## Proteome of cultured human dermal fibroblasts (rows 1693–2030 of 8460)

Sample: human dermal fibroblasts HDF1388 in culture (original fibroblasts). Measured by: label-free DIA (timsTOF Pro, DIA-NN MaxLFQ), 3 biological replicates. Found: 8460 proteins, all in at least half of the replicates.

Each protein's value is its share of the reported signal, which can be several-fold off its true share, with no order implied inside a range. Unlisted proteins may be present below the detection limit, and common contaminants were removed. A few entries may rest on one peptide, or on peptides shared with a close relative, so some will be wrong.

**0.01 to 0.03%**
• ABCD3 (ATP-binding cassette sub-family D member 3)
• ACIN1 (Apoptotic chromatin condensation inducer in the nucleus)
• ACOT9 (Acyl-coenzyme A thioesterase 9, mitochondrial)
• ADAM9 (Disintegrin and metalloproteinase domain-containing protein 9)
• ADISSP (Adipose-secreted signaling protein)
• AGA (N(4)-(beta-N-acetylglucosaminyl)-L-asparaginase)
• AK2 (Adenylate kinase 2, mitochondrial)
• ALDH3A2 (Aldehyde dehydrogenase family 3 member A2)
• ALDH4A1 (Delta-1-pyrroline-5-carboxylate dehydrogenase, mitochondrial)
• AMFR (E3 ubiquitin-protein ligase AMFR)
• ANO10 (Anoctamin-10)
• ARFIP1 (Arfaptin-1)
• ARGLU1 (Arginine and glutamate-rich protein 1)
• ARHGAP18 (Rho GTPase-activating protein 18)
• ARHGEF1 (Rho guanine nucleotide exchange factor 1)
• ARL2 (ADP-ribosylation factor-like protein 2)
• ARL8A (ADP-ribosylation factor-like protein 8A)
• ATG7 (Ubiquitin-like modifier-activating enzyme ATG7)
• ATP13A1 (Endoplasmic reticulum transmembrane helix translocase)
• ATP6V1D (V-type proton ATPase subunit D)
• ATP6V1F (V-type proton ATPase subunit F)
• BCAP29 (B-cell receptor-associated protein 29)
• BLMH (Bleomycin hydrolase)
• BSG (Basigin)
• CALHM2 (Calcium homeostasis modulator protein 2)
• CAPN5 (Calpain-5)
• CCDC124 (Coiled-coil domain-containing protein 124)
• CCDC6 (Coiled-coil domain-containing protein 6)
• CDK5RAP3 (CDK5 regulatory subunit-associated protein 3)
• CDKN2C (Cyclin-dependent kinase 4 inhibitor C)
• CERCAM (Inactive glycosyltransferase 25 family member 3)
• CHID1 (Chitinase domain-containing protein 1)
• CLNS1A (Methylosome subunit pICln)
• CLPTM1 (Putative lipid scramblase CLPTM1)
• CNOT1 (CCR4-NOT transcription complex subunit 1)
• CNTNAP1 (Contactin-associated protein 1)
• COASY (Bifunctional coenzyme A synthase)
• COL12A1 (Collagen alpha-1(XII) chain)
• COX7B (Cytochrome c oxidase subunit 7B, mitochondrial)
• COX8A (Cytochrome c oxidase subunit 8A, mitochondrial)
• CPSF7 (Cleavage and polyadenylation specificity factor subunit 7)
• CSRP2 (Cysteine and glycine-rich protein 2)
• CTHRC1 (Collagen triple helix repeat-containing protein 1)
• CYRIB (CYFIP-related Rac1 interactor B)
• DCLK1 (Serine/threonine-protein kinase DCLK1)
• DCTD (Deoxycytidylate deaminase)
• DDX21 (Nucleolar RNA helicase 2)
• DDX23 (Probable ATP-dependent RNA helicase DDX23)
• DDX42 (ATP-dependent RNA helicase DDX42)
• DENND10 (DENN domain-containing protein 10)
• DHCR24 (Delta(24)-sterol reductase)
• DHRS7 (Dehydrogenase/reductase SDR family member 7)
• DNAJB1 (DnaJ homolog subfamily B member 1)
• DNAJC5 (DnaJ homolog subfamily C member 5)
• DNAJC7 (DnaJ homolog subfamily C member 7)
• DPM1 (Dolichol-phosphate mannosyltransferase subunit 1)
• DR1 (Protein Dr1)
• DST (Dystonin)
• DYNLL2 (Dynein light chain 2, cytoplasmic)
• DYNLT3 (Dynein light chain Tctex-type 3)
• EFL1 (Elongation factor-like GTPase 1)
• EIF2B1 (Translation initiation factor eIF2B subunit alpha)
• ELOVL1 (Very long chain fatty acid elongase 1)
• EMC3 (ER membrane protein complex subunit 3)
• ENSA (Alpha-endosulfine)
• EPG5 (Ectopic P granules protein 5 homolog)
• EPN1 (Epsin-1)
• EPS15 (Epidermal growth factor receptor substrate 15)
• EPS15L1 (Epidermal growth factor receptor substrate 15-like 1)
• EPS8 (Epidermal growth factor receptor kinase substrate 8)
• ERBIN (Erbin)
• ERLEC1 (Endoplasmic reticulum lectin 1)
• EXOC2 (Exocyst complex component 2)
• EXOC3 (Exocyst complex component 3)
• FAH (Fumarylacetoacetase)
• FBLIM1 (Filamin-binding LIM protein 1)
• FKBP4 (Peptidyl-prolyl cis-trans isomerase FKBP4)
• GAPVD1 (GTPase-activating protein and VPS9 domain-containing protein 1)
• GATD1 (Glutamine amidotransferase-like class 1 domain-containing protein 1)
• GGCX (Vitamin K-dependent gamma-carboxylase)
• GGH (Gamma-glutamyl hydrolase)
• GIPC1 (PDZ domain-containing protein GIPC1)
• GRB2 (Growth factor receptor-bound protein 2)
• H1-2 (Histone H1.2)
• HAGH (Hydroxyacylglutathione hydrolase, mitochondrial)
• HEATR1 (HEAT repeat-containing protein 1)
• HIGD1A (HIG1 domain family member 1A, mitochondrial)
• HLA-H (Putative HLA class I histocompatibility antigen, alpha chain H)
• HMGB2 (High mobility group protein B2)
• HSD17B10 (3-hydroxyacyl-CoA dehydrogenase type-2)
• HSD17B11 (Estradiol 17-beta-dehydrogenase 11)
• HSPBP1 (Hsp70-binding protein 1)
• IARS2 (Isoleucine--tRNA ligase, mitochondrial)
• IDI1 (Isopentenyl-diphosphate Delta-isomerase 1)
• IFIT5 (Interferon-induced protein with tetratricopeptide repeats 5)
• IGF2BP1 (Insulin-like growth factor 2 mRNA-binding protein 1)
• INPP1 (Inositol polyphosphate 1-phosphatase)
• ISOC2 (Isochorismatase domain-containing protein 2)
• JAGN1 (Protein jagunal homolog 1)
• KGD4 (Alpha-ketoglutarate dehydrogenase component 4)
• KPNA6 (Importin subunit alpha-7)
• KRAS (GTPase KRas)
• LARP1 (La-related protein 1)
• LCLAT1 (Lysocardiolipin acyltransferase 1)
• LDAH (Lipid droplet-associated hydrolase)
• LRRFIP2 (Leucine-rich repeat flightless-interacting protein 2)
• LSM6 (U6 snRNA-associated Sm-like protein LSm6)
• LTBP1 (Latent-transforming growth factor beta-binding protein 1)
• LUC7L2 (Putative RNA-binding protein Luc7-like 2)
• LZIC (Protein LZIC)
• M6PR (Cation-dependent mannose-6-phosphate receptor)
• MAN2A1 (Alpha-mannosidase 2)
• MAP3K20 (Mitogen-activated protein kinase kinase kinase 20)
• MCM7 (DNA replication licensing factor MCM7)
• MDFIC (MyoD family inhibitor domain-containing protein)
• MEMO1 (Protein MEMO1)
• METAP2 (Methionine aminopeptidase 2)
• MPRIP (Myosin phosphatase Rho-interacting protein)
• MRPL39 (Large ribosomal subunit protein mL39)
• MRPL40 (Large ribosomal subunit protein mL40)
• MT-ATP8 (ATP synthase F(0) complex subunit 8)
• MTAP (S-methyl-5'-thioadenosine phosphorylase)
• MTCL1 (Microtubule cross-linking factor 1)
• MTX1 (Metaxin-1)
• MXRA7 (Matrix-remodeling-associated protein 7)
• MYCBP (c-Myc-binding protein)
• MYG1 (MYG1 exonuclease)
• MYO5A (Unconventional myosin-Va)
• MYO6 (Unconventional myosin-VI)
• NAA50 (N-alpha-acetyltransferase 50)
• NAMPT (Nicotinamide phosphoribosyltransferase)
• NDUFA6 (NADH dehydrogenase [ubiquinone] 1 alpha subcomplex subunit 6)
• NDUFAB1 (Acyl carrier protein, mitochondrial)
• NDUFAF2 (NADH dehydrogenase [ubiquinone] 1 alpha subcomplex assembly factor 2)
• NDUFB10 (NADH dehydrogenase [ubiquinone] 1 beta subcomplex subunit 10)
• NDUFS8 (NADH dehydrogenase [ubiquinone] iron-sulfur protein 8, mitochondrial)
• NDUFV1 (NADH dehydrogenase [ubiquinone] flavoprotein 1, mitochondrial)
• NEK7 (Serine/threonine-protein kinase Nek7)
• NFU1 (NFU1 iron-sulfur cluster scaffold homolog, mitochondrial)
• NOP2 (28S rRNA (cytosine(4447)-C(5))-methyltransferase)
• NRAS (GTPase NRas)
• NRBP1 (Nuclear receptor-binding protein)
• NUP62 (Nuclear pore glycoprotein p62)
• NUP88 (Nuclear pore complex protein Nup88)
• OSBP (Oxysterol-binding protein 1)
• OSTF1 (Osteoclast-stimulating factor 1)
• OVCA2 (Esterase OVCA2)
• PACSIN3 (Protein kinase C and casein kinase substrate in neurons protein 3)
• PCNA (Proliferating cell nuclear antigen)
• PDCD10 (Programmed cell death protein 10)
• PEX11B (Peroxisomal membrane protein 11B)
• PFAS (Phosphoribosylformylglycinamidine synthase)
• PIP4K2A (Phosphatidylinositol 5-phosphate 4-kinase type-2 alpha)
• PLAA (Phospholipase A-2-activating protein)
• PLP2 (Proteolipid protein 2)
• POFUT2 (GDP-fucose protein O-fucosyltransferase 2)
• PPID (Peptidyl-prolyl cis-trans isomerase D)
• PPP1R15B (Protein phosphatase 1 regulatory subunit 15B)
• PPP2CA (Serine/threonine-protein phosphatase 2A catalytic subunit alpha isoform)
• PPP4C (Serine/threonine-protein phosphatase 4 catalytic subunit)
• PRPS2 (Ribose-phosphate pyrophosphokinase 2)
• PRRC1 (Protein PRRC1)
• PRUNE2 (Protein prune homolog 2)
• PSPC1 (Paraspeckle component 1)
• PUF60 (Poly(U)-binding-splicing factor PUF60)
• RAB11FIP5 (Rab11 family-interacting protein 5)
• RAB26 (Ras-related protein Rab-26)
• RAB34 (Ras-related protein Rab-34)
• RAB5A (Ras-related protein Rab-5A)
• RABGGTA (Geranylgeranyl transferase type-2 subunit alpha)
• RAE1 (mRNA export factor RAE1)
• RBBP9 (Serine hydrolase RBBP9)
• RBM14 (RNA-binding protein 14)
• RBM39 (RNA-binding protein 39)
• RBMS1 (RNA-binding motif, single-stranded-interacting protein 1)
• RCC1 (Regulator of chromosome condensation)
• RCC2 (Protein RCC2)
• RHOA (Transforming protein RhoA)
• RIPK3 (Receptor-interacting serine/threonine-protein kinase 3)
• RMDN1 (Regulator of microtubule dynamics protein 1)
• ROCK2 (Rho-associated protein kinase 2)
• RPL36A (Large ribosomal subunit protein eL42)
• RTCA (RNA 3'-terminal phosphate cyclase)
• SEC61B (Protein transport protein Sec61 subunit beta)
• SERPINE1 (Plasminogen activator inhibitor 1)
• SETD7 (Histone-lysine N-methyltransferase SETD7)
• SGCB (Beta-sarcoglycan)
• SGTA (Small glutamine-rich tetratricopeptide repeat-containing protein alpha)
• SLC25A12 (Electrogenic aspartate/glutamate antiporter SLC25A12, mitochondrial)
• SLC35B2 (Adenosine 3'-phospho 5'-phosphosulfate transporter 1)
• SLC39A7 (Zinc transporter SLC39A7)
• SNX5 (Sorting nexin-5)
• SPAG9 (C-Jun-amino-terminal kinase-interacting protein 4)
• SPTAN1 (Spectrin alpha chain, non-erythrocytic 1)
• SRP54 (Signal recognition particle subunit SRP54)
• SRPRA (Signal recognition particle receptor subunit alpha)
• SRSF11 (Serine/arginine-rich splicing factor 11)
• SRSF4 (Serine/arginine-rich splicing factor 4)
• SRSF5 (Serine/arginine-rich splicing factor 5)
• STAT3 (Signal transducer and activator of transcription 3)
• STEAP3 (Metalloreductase STEAP3)
• STT3B (Dolichyl-diphosphooligosaccharide--protein glycosyltransferase subunit STT3B)
• STX5 (Syntaxin-5)
• TBC1D13 (TBC1 domain family member 13)
• TBC1D23 (TBC1 domain family member 23)
• TBC1D9B (TBC1 domain family member 9B)
• TBCE (Tubulin-specific chaperone E)
• TGFBR3 (Transforming growth factor beta receptor type 3)
• TIGAR (Fructose-2,6-bisphosphatase TIGAR)
• TIMM10 (Mitochondrial import inner membrane translocase subunit Tim10)
• TIMM44 (Mitochondrial import inner membrane translocase subunit TIM44)
• TIMP2 (Metalloproteinase inhibitor 2)
• TLN2 (Talin-2)
• TLR9 (Toll-like receptor 9)
• TM9SF4 (Transmembrane 9 superfamily member 4)
• TMEM258 (Dolichyl-diphosphooligosaccharide--protein glycosyltransferase subunit TMEM258)
• TMT1A (Thiol S-methyltransferase TMT1A)
• TNFRSF11B (Tumor necrosis factor receptor superfamily member 11B)
• TOMM70 (Mitochondrial import receptor subunit TOM70)
• TPMT (Thiopurine S-methyltransferase)
• TRA2A (Transformer-2 protein homolog alpha)
• TRIP13 (Pachytene checkpoint protein 2 homolog)
• TTC1 (Tetratricopeptide repeat protein 1)
• TTLL13 (Tubulin polyglutamylase TTLL13)
• TXLNA (Alpha-taxilin)
• UBA3 (NEDD8-activating enzyme E1 catalytic subunit)
• UBAP2L (Ubiquitin-associated protein 2-like)
• UBE2K (Ubiquitin-conjugating enzyme E2 K)
• UBE2O ((E3-independent) E2 ubiquitin-conjugating enzyme)
• USP39 (Ubiquitin carboxyl-terminal hydrolase 39)
• VMA21 (Vacuolar ATPase assembly integral membrane protein VMA21)
• VPS45 (Vacuolar protein sorting-associated protein 45)
• WIPF1 (WAS/WASL-interacting protein family member 1)
• ZC3HAV1 (Zinc finger CCCH-type antiviral protein 1)
• ZNF207 (BUB3-interacting and GLEBS motif-containing protein ZNF207)

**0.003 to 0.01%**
• ACTL6A (Actin-like protein 6A)
• AGL (Glycogen debranching enzyme)
• AIMP2 (Aminoacyl tRNA synthase complex-interacting multifunctional protein 2)
• ALG1 (Chitobiosyldiphosphodolichol beta-mannosyltransferase)
• ALG5 (Dolichyl-phosphate beta-glucosyltransferase)
• APP (Amyloid-beta precursor protein)
• ARHGEF10 (Rho guanine nucleotide exchange factor 10)
• ASCC3 (Activating signal cointegrator 1 complex subunit 3)
• ATP2C1 (Calcium-transporting ATPase type 2C member 1)
• BUB3 (Mitotic checkpoint protein BUB3)
• CD99L2 (CD99 antigen-like protein 2)
• CDRT15 (CMT1A duplicated region transcript 15 protein)
• CISD2 (CDGSH iron-sulfur domain-containing protein 2)
• CLIP1 (CAP-Gly domain-containing linker protein 1)
• COL14A1 (Collagen alpha-1(XIV) chain)
• COMMD10 (COMM domain-containing protein 10)
• COMMD8 (COMM domain-containing protein 8)
• CPD (Carboxypeptidase D)
• DCBLD2 (Discoidin, CUB and LCCL domain-containing protein 2)
• DCUN1D1 (DCN1-like protein 1)
• DHRS1 (Dehydrogenase/reductase SDR family member 1)
• DIABLO (Diablo IAP-binding mitochondrial protein)
• DNAH8 (Dynein axonemal heavy chain 8)
• DPP9 (Dipeptidyl peptidase 9)
• DPYD (Dihydropyrimidine dehydrogenase [NADP(+)])
• ECI1 (Enoyl-CoA delta isomerase 1, mitochondrial)
• EFEMP1 (EGF-containing fibulin-like extracellular matrix protein 1)
• EML4 (Echinoderm microtubule-associated protein-like 4)
• FAHD1 (Oxaloacetate tautomerase FAHD1, mitochondrial)
• FDXR (NADPH:adrenodoxin oxidoreductase, mitochondrial)
• FTSJ3 (pre-rRNA 2'-O-ribose RNA methyltransferase FTSJ3)
• GFUS (GDP-L-fucose synthase)
• GMPR2 (GMP reductase 2)
• GSDME (Gasdermin-E)
• GTF2I (General transcription factor II-I)
• H1-10 (Histone H1.10)
• H6PD (GDH/6PGL endoplasmic bifunctional protein)
• HBS1L (HBS1-like protein)
• HMGB3 (High mobility group protein B3)
• HPRT1 (Hypoxanthine-guanine phosphoribosyltransferase)
• HSP90AA2P (Heat shock protein HSP 90-alpha A2)
• IFI35 (Interferon-induced 35 kDa protein)
• IGFBP4 (Insulin-like growth factor-binding protein 4)
• ILVBL (2-hydroxyacyl-CoA lyase 2)
• IRGQ (Immunity-related GTPase family Q protein)
• LAMA4 (Laminin subunit alpha-4)
• LETM1 (Mitochondrial proton/calcium exchanger protein)
• LLGL1 (Lethal(2) giant larvae protein homolog 1)
• MBOAT7 (Membrane-bound acylglycerophosphatidylinositol O-acyltransferase MBOAT7)
• MCTS1 (Malignant T-cell-amplified sequence 1)
• MT-ND4 (NADH-ubiquinone oxidoreductase chain 4)
• MYO18A (Unconventional myosin-XVIIIa)
• NDUFA10 (NADH dehydrogenase [ubiquinone] 1 alpha subcomplex subunit 10, mitochondrial)
• NDUFS6 (NADH dehydrogenase [ubiquinone] iron-sulfur protein 6, mitochondrial)
• NENF (Neudesin)
• NIPSNAP3A (Protein NipSnap homolog 3A)
• NUP98 (Nuclear pore complex protein Nup98-Nup96)
• PARP14 (Protein mono-ADP-ribosyltransferase PARP14)
• PDE12 (2',5'-phosphodiesterase 12)
• PLXNB2 (Plexin-B2)
• PPM1G (Protein phosphatase 1G)
• PPP1R11 (E3 ubiquitin-protein ligase PPP1R11)
• PPP2R5E (Serine/threonine-protein phosphatase 2A 56 kDa regulatory subunit epsilon isoform)
• PRKACB (cAMP-dependent protein kinase catalytic subunit beta)
• PRPSAP1 (Phosphoribosyl pyrophosphate synthase-associated protein 1)
• PRPSAP2 (Phosphoribosyl pyrophosphate synthase-associated protein 2)
• PSME3 (Proteasome activator complex subunit 3)
• PTGFRN (Prostaglandin F2 receptor negative regulator)
• PTRHD1 (Putative peptidyl-tRNA hydrolase PTRHD1)
• QPRT (Nicotinate-nucleotide pyrophosphorylase [carboxylating])
• RAB3GAP1 (Rab3 GTPase-activating protein catalytic subunit)
• RANBP6 (Ran-binding protein 6)
• RBM12 (RNA-binding protein 12)
• SART3 (Spliceosome associated factor 3, U4/U6 recycling protein)
• SCAMP3 (Secretory carrier-associated membrane protein 3)
• SEC23IP (SEC23-interacting protein)
• SELENOF (Selenoprotein F)
• SERINC1 (Serine incorporator 1)
• SF3A3 (Splicing factor 3A subunit 3)
• SGCE (Epsilon-sarcoglycan)
• SGTB (Small glutamine-rich tetratricopeptide repeat-containing protein beta)
• SLC2A1 (Solute carrier family 2, facilitated glucose transporter member 1)
• SNRPA1 (U2 small nuclear ribonucleoprotein A')
• SRRT (Serrate RNA effector molecule homolog)
• SRSF6 (Serine/arginine-rich splicing factor 6)
• STS (Steryl-sulfatase)
• SUPT16H (FACT complex subunit SPT16)
• THBS2 (Thrombospondin-2)
• THOP1 (Thimet oligopeptidase)
• TMEM30A (Cell cycle control protein 50A)
• TNPO3 (Transportin-3)
• TOLLIP (Toll-interacting protein)
• TOMM34 (Mitochondrial import receptor subunit TOM34)
• TOP2B (DNA topoisomerase 2-beta)
• TOR1A (Torsin-1A)
• TRIP4 (Activating signal cointegrator 1)
• UBQLN2 (Ubiquilin-2)
• VAMP3 (Vesicle-associated membrane protein 3)
• WASH6P (WAS protein family homolog 6)
• WASHC4 (WASH complex subunit 4)
• WDR77 (Methylosome protein WDR77)
• XRN2 (5'-3' exoribonuclease 2)
• ZNF175 (Zinc finger protein 175)